## Effect of URI1 knockdown on proteins co-purifying with RRP1B in human HEK293T cells

URI1 is a prefoldin-like subunit of the PAQosome, a co-chaperone complex of HSP90. URI1 was silenced by siRNA in HEK293T cells, with a non-targeting siRNA as control. 3xFLAG-tagged RRP1B, a nucleolar protein involved in ribosome biogenesis, was then purified on anti-FLAG beads to compare its partners.

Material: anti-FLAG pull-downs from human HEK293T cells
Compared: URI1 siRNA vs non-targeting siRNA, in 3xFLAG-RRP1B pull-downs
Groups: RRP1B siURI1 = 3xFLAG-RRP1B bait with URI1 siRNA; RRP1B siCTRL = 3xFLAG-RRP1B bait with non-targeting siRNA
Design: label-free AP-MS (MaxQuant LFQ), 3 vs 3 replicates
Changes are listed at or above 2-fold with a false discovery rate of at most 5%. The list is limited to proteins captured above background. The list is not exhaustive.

Of 532 proteins compared, 2 were higher and none lower in “RRP1B siURI1” than in “RRP1B siCTRL”.

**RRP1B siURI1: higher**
gene,accession,protein_name,fold_change,consistent_replicates
SET/SETSIP,Q01105,Protein SET,3.9-fold,3/3
KPNA1,P52294,Importin subunit alpha-5,3.7-fold,3/3

Two proteins pass the significance cutoff: the RRP1B partner SET and the nuclear import adaptor KPNA1. Knockdown of PDRG1 or UXT shifts them in the same direction.